Tear proteome change 18 h after corneal abrasion in female wild-type mice

The corneal epithelium of the right eye was removed by abrasion in adult female Pax6+/+ control mice. Tears from that eye were collected 18 h later and compared with tears taken from the same eyes before injury. Losing the epithelium exposes the corneal stroma and sets off an acute inflammatory and repair response.

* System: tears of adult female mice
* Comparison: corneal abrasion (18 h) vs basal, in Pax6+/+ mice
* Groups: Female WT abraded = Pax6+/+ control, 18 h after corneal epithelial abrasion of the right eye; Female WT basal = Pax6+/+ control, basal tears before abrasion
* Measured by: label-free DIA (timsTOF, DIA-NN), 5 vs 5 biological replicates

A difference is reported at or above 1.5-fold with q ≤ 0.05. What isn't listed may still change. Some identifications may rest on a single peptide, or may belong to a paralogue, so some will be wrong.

Of 1686 proteins tested, 186 were higher and 141 lower in “Female WT abraded” than in “Female WT basal”.

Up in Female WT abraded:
Gene	Accession	Factor	Same direction in	q
Serpina1c	Q00896	54-fold	5/5	1e-05
Alb	P07724	54-fold	5/5	9e-08
Serpina1b	P22599	44-fold	5/5	7e-06
Ahsg	P29699	40-fold	5/5	6e-05
Hpx	Q91X72	37-fold	5/5	2e-06
Tf	Q921I1	30-fold	5/5	5e-07
Serpina3k	P07759	26-fold	5/5	2e-07
Lcn2	P11672	16-fold	5/5	0.0002
Gc	P21614	16-fold	5/5	4e-05
Ptma	P26350	7.8-fold	5/5	5e-08
C3	P01027	7.5-fold	5/5	1e-05
Plg	P20918	6.4-fold	5/5	0.002
Ighg2b	P01867	6.3-fold	5/5	0.0007
S100a9	P31725	5.9-fold	5/5	0.04
Irf6	P97431	5.7-fold	5/5	1e-05
Lcp1	Q61233	5.6-fold	5/5	0.02
Cfl1	P18760	4.7-fold	5/5	1e-05
P03987	P03987	3.7-fold	5/5	0.003
Ttr	P07309	3.7-fold	5/5	0.04
Cd44	P15379	3.5-fold	5/5	0.006
Phgdh	Q61753	3.2-fold	5/5	8e-06
Rcc2	Q8BK67	3.2-fold	5/5	0.0003
Azgp1	Q64726	2.9-fold	5/5	0.008
Tagln2	Q9WVA4	2.9-fold	5/5	2e-06
Ptms	Q9D0J8	2.7-fold	5/5	0.0001
Hmgcs1	Q8JZK9	2.7-fold	5/5	9e-05
Alox15	P39654	2.6-fold	5/5	0.01
Sumo2	P61957	2.6-fold	5/5	3e-05
Set	Q9EQU5	2.6-fold	5/5	0.0008
Glul	P15105	2.5-fold	5/5	0.002
Aldh1a3	Q9JHW9	2.5-fold	5/5	6e-05
Mvd	Q99JF5	2.4-fold	5/5	0.004
Gsn	P13020	2.3-fold	5/5	0.0004
Fkbp4	P30416	2.3-fold	5/5	0.003
Eif5	P59325	2.3-fold	5/5	0.006
Psat1	Q99K85	2.3-fold	5/5	0.0001
Ipo7	Q9EPL8	2.2-fold	5/5	0.0004
Arhgdib	Q61599	2.2-fold	5/5	0.009
Ybx1	P62960	2.1-fold	5/5	0.006
Hspa8	P63017	2.1-fold	5/5	2e-05
Ubqln1	Q8R317	2.1-fold	4/4	0.004
Lbp	Q61805	2.1-fold	5/5	0.04
Hnrnpf	Q9Z2X1	2.1-fold	5/5	0.001
Rpl29	P47915	2.1-fold	5/5	0.0004
Cbx3	P23198	2-fold	5/5	0.0005
B2m	P01887	2-fold	5/5	0.001
Oat	P29758	2-fold	5/5	0.01
Nedd4	P46935	2-fold	5/5	0.004
Tubb5	P99024	2-fold	5/5	8e-05
Rpl31	P62900	2-fold	5/5	0.0002
Il1rn	P25085	2-fold	5/5	0.003
Cyrib	Q921M7	2-fold	5/5	0.05
Prmt1	Q9JIF0	2-fold	5/5	0.001
Gstm1	P10649	1.9-fold	5/5	0.0002
Ybx3	Q9JKB3	1.9-fold	5/5	0.02
Nap1l1	P28656	1.9-fold	5/5	0.0004
Cdc37	Q61081	1.9-fold	5/5	0.0004
Gart	Q64737	1.9-fold	5/5	0.003
Lta4h	P24527	1.9-fold	5/5	0.002
Gsr	P47791	1.9-fold	5/5	0.001
Atic	Q9CWJ9	1.8-fold	5/5	0.0002
Ifit1	Q64282	1.8-fold	5/5	0.03
Ddx5	Q61656	1.8-fold	5/5	0.0007
Rplp1	P47955	1.8-fold	5/5	0.0007
Gclm	O09172	1.8-fold	5/5	0.005
Hsp90ab1	P11499	1.8-fold	5/5	0.0004
Khsrp	Q3U0V1	1.8-fold	5/5	0.01
Idi1	P58044	1.8-fold	5/5	0.0006
Cotl1	Q9CQI6	1.8-fold	5/5	0.0005
Rpl28	P41105	1.8-fold	5/5	0.002
Ywhah	P68510	1.8-fold	5/5	0.0002
Rps17	P63276	1.8-fold	5/5	0.002
Myh9	Q8VDD5	1.8-fold	5/5	0.0002
Ssb	P32067	1.8-fold	4/4	0.02
Eif3m	Q99JX4	1.7-fold	5/5	0.006
Hnrnpk	P61979	1.7-fold	5/5	0.0003
Csde1	Q91W50	1.7-fold	5/5	0.006
Rbm8a	Q9CWZ3	1.7-fold	4/4	0.01
Srm	Q64674	1.7-fold	5/5	0.005
Serpinb6	Q60854	1.7-fold	5/5	0.0003
Naca	P70670	1.7-fold	5/5	0.001
Anp32b	Q9EST5	1.7-fold	5/5	0.01
Serpinb1a	Q9D154	1.7-fold	5/5	0.01
Rbbp4	Q60972	1.7-fold	5/5	0.01
Rpl35	Q6ZWV7	1.7-fold	5/5	0.0002
Ncl	P09405	1.7-fold	5/5	0.01
Rpl34	Q9D1R9	1.7-fold	5/5	0.0004
Aprt	P08030	1.7-fold	5/5	0.006
Rps7	P62082	1.7-fold	5/5	0.0006
Tpm4	Q6IRU2	1.7-fold	5/5	0.0002
Urah	Q9CRB3	1.7-fold	5/5	0.006
Anxa3	O35639	1.7-fold	5/5	0.007
Flna	Q8BTM8	1.7-fold	5/5	0.005
Pfn1	P62962	1.7-fold	5/5	0.002
Trim28	Q62318	1.7-fold	5/5	0.003
Rpl5	P47962	1.7-fold	5/5	0.0004
Dhx15	O35286	1.7-fold	5/5	0.008
Rpl23	P62830	1.6-fold	5/5	0.001
Metap2	O08663	1.6-fold	5/5	0.02
Ddb1	Q3U1J4	1.6-fold	5/5	0.007
Ass1	P16460	1.6-fold	5/5	0.002
Srsf5	O35326	1.6-fold	5/5	0.02
Nars1	Q8BP47	1.6-fold	5/5	0.0003
Tars1	Q9D0R2	1.6-fold	5/5	0.02
Eif3c	Q8R1B4	1.6-fold	5/5	0.001
Rps10	P63325	1.6-fold	5/5	0.0003
Eif3f	Q9DCH4	1.6-fold	5/5	0.006
Rps3a	P97351	1.6-fold	5/5	0.002
Rps25	P62852	1.6-fold	5/5	0.0004
Eef2	P58252	1.6-fold	5/5	0.0006
Sh3bgrl2	Q8BG73	1.6-fold	4/4	0.05
Rpl10	Q6ZWV3	1.6-fold	5/5	0.01
Ube2i	P63280	1.6-fold	5/5	0.01
Rpl10a	P53026	1.6-fold	5/5	0.002
Ipo5	Q8BKC5	1.6-fold	5/5	0.001
Pgam1	Q9DBJ1	1.6-fold	5/5	0.002
Mthfd1	Q922D8	1.6-fold	5/5	0.0009
H2-Q10	P01898	1.6-fold	5/5	0.01
Rpl15	Q9CZM2	1.6-fold	5/5	0.02
Rps18	P62270	1.6-fold	5/5	0.0007
Rpl27a	P14115	1.6-fold	5/5	0.001
Rps20	P60867	1.6-fold	5/5	0.002
Fermt3	Q8K1B8	1.6-fold	5/5	0.03
Gpt	Q8QZR5	1.6-fold	5/5	0.006
Rpl32	P62911	1.6-fold	5/5	0.002
Pdlim1	O70400	1.6-fold	5/5	0.004
Rbp1	Q00915	1.6-fold	5/5	0.02
Rpl4	Q9D8E6	1.6-fold	5/5	0.0003
Gpi	P06745	1.6-fold	5/5	0.002
Eif3l	Q8QZY1	1.6-fold	5/5	0.02
Aldh2	P47738	1.6-fold	5/5	0.04
Rps6	P62754	1.6-fold	5/5	0.0006
Rpl22	P67984	1.5-fold	5/5	0.001
Rpsa	P14206	1.5-fold	5/5	0.0002
Dars1	Q922B2	1.5-fold	5/5	0.02
Eif4a1	P60843	1.5-fold	5/5	0.001
Cdk5	P49615	1.5-fold	5/5	0.02
Ifi202	Q9R002	1.5-fold	5/5	0.002
Trip10	Q8CJ53	1.5-fold	5/5	0.006
Glrx	Q9QUH0	1.5-fold	5/5	0.04
Nudc	O35685	1.5-fold	5/5	0.03
Rpl23a	P62751	1.5-fold	5/5	0.0004
Shmt1	P50431	1.5-fold	5/5	0.003
Rps2	P25444	1.5-fold	5/5	0.002
Stip1	Q60864	1.5-fold	5/5	0.0009
Ran	P62827	1.5-fold	5/5	0.001
Paics	Q9DCL9	1.5-fold	5/5	0.04

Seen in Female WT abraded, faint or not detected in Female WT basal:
Gene	Accession	Replicates detected
Ces1c	P23953	5/5
Orm1	Q60590	5/5
Serpina1d	Q00897	4/5
Kng1	O08677	5/5
Lum	P51885	5/5
Apoh	Q01339	5/5
Kera	O35367	5/5
A1bg	Q19LI2	5/5
Rbp4	Q00724	5/5
Ogn	Q62000	5/5
A2m	Q6GQT1	5/5
Coro1a	O89053	5/5
Hrg	Q9ESB3	5/5
Serpina6	Q06770	5/5
Inhca	Q9DBD0	5/5
Serpinf1	P97298	5/5
P01864	P01864	5/5
Pzp	Q61838	5/5
Ptgds	O09114	5/5
F13a1	Q8BH61	4/5
Afm	O89020	5/5
Ifi211/Ifi205a	P0DOV1	4/5
Cnn3	Q9DAW9	5/5
Ighg/Ighg2a	P01863	5/5
Rac2	Q05144	5/5
Apoe	P08226	5/5
Cfd	P03953	5/5
Chi3l1	Q61362	5/5
Stmn1	P54227	5/5
Itih4	A6X935	5/5
Sdc1	P18828	4/5
Mmp3	P28862	5/5
Gpx3	P46412	5/5
Itga6	Q61739	5/5
Ambp	Q07456	4/5
Angptl7	Q8R1Q3	5/5
Cfi	Q61129	5/5
Itgb4	A2A863	5/5
Fbln5	Q9WVH9	5/5

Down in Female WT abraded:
Symbol	Accession	Factor	Same direction in	q
Psca	P57096	4.6-fold	5/5	8e-06
Anxa9	Q9JHQ0	4.3-fold	3/3	0.0003
Acta2/Actg2	P62737	4.1-fold	5/5	0.01
Ly6g6c	Q9Z1Q4	3.8-fold	5/5	1e-05
Ncoa7	Q6DFV7	3.7-fold	5/5	0.02
Plekhs1	Q8BW88	3.7-fold	5/5	0.0001
Tubgcp5	Q8BKN5	3.3-fold	3/3	0.04
Aqp5	Q9WTY4	3.1-fold	5/5	1e-05
Plac8	Q9JI48	3-fold	4/4	0.03
Nccrp1	G3X9C2	3-fold	5/5	6e-05
Cfh	P06909	2.9-fold	5/5	0.03
Mab21l4	Q8CEZ4	2.8-fold	5/5	2e-05
Capn5	O08688	2.8-fold	4/4	8e-05
Pdzk1ip1	Q9CQH0	2.7-fold	2/2	0.006
Mal2	Q8BI08	2.7-fold	5/5	0.0003
Upk1b	Q9Z2C6	2.5-fold	5/5	6e-05
Rab25	Q9WTL2	2.4-fold	5/5	6e-05
Upk3bl1	Q9D701	2.3-fold	5/5	0.0001
Evpl	Q9D952	2.3-fold	5/5	3e-05
Arg1	Q61176	2.3-fold	5/5	0.0004
Ppl	Q9R269	2.3-fold	5/5	1e-05
Scel	Q9EQG3	2.3-fold	5/5	2e-05
Rhpn2	Q8BWR8	2.3-fold	5/5	2e-05
Muc4	Q8JZM8	2.3-fold	5/5	0.0003
Tjp3	Q9QXY1	2.2-fold	4/4	0.001
Alpl	P09242	2.2-fold	4/4	0.003
Stx7	O70439	2.2-fold	2/2	0.02
Trex2	Q9R1A9	2.2-fold	5/5	3e-05
Epb41l5	Q8BGS1	2.2-fold	3/3	0.01
S100a10	P08207	2.1-fold	5/5	0.0001
Eps8l2	Q99K30	2.1-fold	5/5	2e-05
Arap1	Q4LDD4	2.1-fold	2/2	0.02
Gak	Q99KY4	2.1-fold	5/5	0.005
Dtx3l	Q3UIR3	2.1-fold	3/3	0.01
Tgm2	P21981	2-fold	5/5	0.002
Ctnnb1	Q02248	2-fold	3/3	0.01
Aldh3b2	E9Q3E1	2-fold	5/5	9e-05
Gbp2	Q9Z0E6	2-fold	4/4	0.01
Gsto1	O09131	2-fold	5/5	0.0006
Clic5	Q8BXK9	2-fold	3/3	0.001
Nudt4	Q8R2U6	2-fold	4/4	0.003
Epn3	Q91W69	2-fold	3/3	0.005
Eppk1	Q8R0W0	2-fold	5/5	0.0001
Nsdhl	Q9R1J0	2-fold	5/5	0.009
Bpifa2	P07743	2-fold	2/2	0.05
Znf185	Q62394	1.9-fold	5/5	0.0005
Pof1b	Q8K4L4	1.9-fold	5/5	9e-05
Vamp3	P63024	1.9-fold	4/4	0.006
Mgst3	Q9CPU4	1.9-fold	5/5	0.0007
Dsp	E9Q557	1.9-fold	5/5	0.0005
Adamts15	P59384	1.9-fold	3/3	0.03
Pmm1	O35621	1.9-fold	3/3	0.03
Anxa2	P07356	1.8-fold	5/5	0.0004
Sri	Q6P069	1.8-fold	5/5	0.0003
Casp7	P97864	1.8-fold	4/4	0.001
Prss45	Q8K4I7	1.8-fold	3/3	0.04
Pkp1	P97350	1.8-fold	5/5	0.0004
Pard6b	Q9JK83	1.8-fold	4/4	0.01
Tjp1	P39447	1.8-fold	5/5	0.0007
Ocm	P51879	1.8-fold	5/5	0.04
Atp2a2	O55143	1.8-fold	5/5	0.002
Capn1	O35350	1.8-fold	5/5	0.0002
Pkp3	Q9QY23	1.8-fold	5/5	0.0003
Ephx2	P34914	1.8-fold	5/5	0.01
Chid1	Q922Q9	1.8-fold	5/5	0.03
Sacm1l	Q9EP69	1.8-fold	3/3	0.05
Ube2h	P62257	1.7-fold	2/2	0.006
Mup3	P04939	1.7-fold	4/4	0.02
Jup	Q02257	1.7-fold	5/5	0.001
H1-0	P10922	1.7-fold	4/4	0.02
Krt18	P05784	1.7-fold	3/3	0.009
S100a16	Q9D708	1.7-fold	5/5	0.0004
Q91Z58	Q91Z58	1.7-fold	5/5	0.0005
Galnt7	Q80VA0	1.7-fold	5/5	0.001
Hopx	Q8R1H0	1.7-fold	3/3	0.03
Krt7	Q9DCV7	1.7-fold	5/5	0.04
Sarg	Q8BI29	1.7-fold	4/4	0.003
Gfpt1	P47856	1.7-fold	5/5	0.001
Anxa11	P97384	1.7-fold	5/5	0.003
Fam83h	Q148V8	1.7-fold	5/5	0.007
Galnt10	Q6P9S7	1.7-fold	5/5	0.004
Hebp2	Q9WU63	1.7-fold	5/5	0.02
Enpp3	Q6DYE8	1.7-fold	5/5	0.005
Stard10	Q9JMD3	1.7-fold	5/5	0.02
Fth1	P09528	1.7-fold	5/5	0.001
Pxdn	Q3UQ28	1.7-fold	5/5	0.02
Capns1	O88456	1.7-fold	5/5	0.001
Eps8l1	Q8R5F8	1.7-fold	5/5	0.0007
Serpinb8	O08800	1.6-fold	5/5	0.0001
Ifitm1	Q9D103	1.6-fold	5/5	0.001
Cmas	Q99KK2	1.6-fold	5/5	0.03
Stfa1	P35175	1.6-fold	5/5	0.009
Gltp	Q9JL62	1.6-fold	5/5	0.0005
Parp9	Q8CAS9	1.6-fold	5/5	0.02
Arpc1a	Q9R0Q6	1.6-fold	5/5	0.02
S100a14	Q9D2Q8	1.6-fold	5/5	0.0003
Anxa7	Q07076	1.6-fold	5/5	0.002
Manf	Q9CXI5	1.6-fold	4/4	0.03
Hp1bp3	Q3TEA8	1.6-fold	5/5	0.02
Lpin2	Q99PI5	1.6-fold	5/5	0.01
Fgfbp1	O70514	1.6-fold	5/5	0.05
Alox12	P39655	1.6-fold	4/4	0.04
Erlin2	Q8BFZ9	1.6-fold	5/5	0.02
Dsc2	P55292	1.6-fold	5/5	0.002
Map2k1	P31938	1.6-fold	5/5	0.003
Cda	P56389	1.6-fold	5/5	0.0009
Vdac2	Q60930	1.6-fold	4/5	0.02
Plet1	Q8VEN2	1.6-fold	5/5	0.0009
Syngr2	O55101	1.6-fold	4/4	0.04
Acsl1	P41216	1.6-fold	5/5	0.003
Gsta4	P24472	1.6-fold	5/5	0.004
Atp5pd	Q9DCX2	1.6-fold	4/5	0.05
Capn2	O08529	1.6-fold	5/5	0.0005
Myo6	Q64331	1.6-fold	5/5	0.001
Gsk3b	Q9WV60	1.6-fold	3/3	0.04
Lgals3	P16110	1.6-fold	5/5	0.003
Gpcpd1	Q8C0L9	1.6-fold	5/5	0.02
Klk1b11	P15946	1.6-fold	5/5	0.03
Acadm	P45952	1.6-fold	5/5	0.01
Os9	Q8K2C7	1.6-fold	5/5	0.003
Acadl	P51174	1.6-fold	5/5	0.01
Ptgr1	Q91YR9	1.6-fold	5/5	0.002
Cab39	Q06138	1.6-fold	5/5	0.003
Map4	P27546	1.6-fold	5/5	0.007
Arl1	P61211	1.6-fold	5/5	0.005
Ganab	Q8BHN3	1.5-fold	5/5	0.003
Ist1	Q9CX00	1.5-fold	5/5	0.03
Rab11b	P46638	1.5-fold	5/5	0.0007
Uba7	Q9DBK7	1.5-fold	5/5	0.006
Cyb5r3	Q9DCN2	1.5-fold	5/5	0.01
Gsta2	P10648	1.5-fold	5/5	0.003
Bglap3	P54615	1.5-fold	5/5	0.02
Dsg3	O35902	1.5-fold	5/5	0.003
Crot	Q9DC50	1.5-fold	5/5	0.01
Spcs3	Q6ZWQ7	1.5-fold	5/5	0.004
Tnfsf13	Q9D777	1.5-fold	3/3	0.02
Ermp1	Q3UVK0	1.5-fold	5/5	0.008
Gprc5a	Q8BHL4	1.5-fold	5/5	0.01
Cryab	P23927	1.5-fold	5/5	0.03
Rrbp1	Q99PL5	1.5-fold	4/4	0.03
Smpd1	Q04519	1.5-fold	5/5	0.02

Plasma proteins (albumin, alpha-1-antitrypsins, hemopexin, transferrin, vitamin D-binding protein) rise strongly, which fits leakage of plasma onto the injured surface rather than increased secretion by the glands. Neutrophil-associated proteins (S100-A9, lipocalin-2, plastin-2, coronin-1A) increase, and the stromal proteoglycans lumican, keratocan and mimecan are detected only after injury. Proteins of the surface epithelium, including aquaporin-5, mucin-4, periplakin, envoplakin and uroplakins, decrease, consistent with loss of corneal epithelium.